## Metabolites identified in mouse splenic NK cells stimulated with IL-2 and IL-15

Natural killer (NK) cells were isolated from mouse spleen and stimulated in culture with interleukin-2 and interleukin-15. These cytokines drive NK cell activation and metabolic reprogramming. Polar metabolites were extracted in cold methanol and analysed by hydrophilic interaction chromatography with mass spectrometry.

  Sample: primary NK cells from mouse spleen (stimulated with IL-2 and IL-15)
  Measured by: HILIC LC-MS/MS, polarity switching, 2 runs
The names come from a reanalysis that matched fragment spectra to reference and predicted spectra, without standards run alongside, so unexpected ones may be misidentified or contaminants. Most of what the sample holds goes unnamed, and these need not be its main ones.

  Arginine | found in 2 of 2 runs
  Aspartic acid | found in 2 of 2 runs
  Creatine | found in 2 of 2 runs
  Glutamine | found in 2 of 2 runs
  Glutamic acid | found in 1 of 2 runs
  Malic acid | found in 1 of 2 runs
  Methionine | found in 1 of 2 runs
  Phenylalanine | found in 1 of 2 runs
  Proline | found in 1 of 2 runs
  Serine | found in 1 of 2 runs

The identified compounds are mainly amino acids, including arginine, aspartate, glutamine, serine and proline. Creatine and the citric acid cycle intermediate malate were also identified.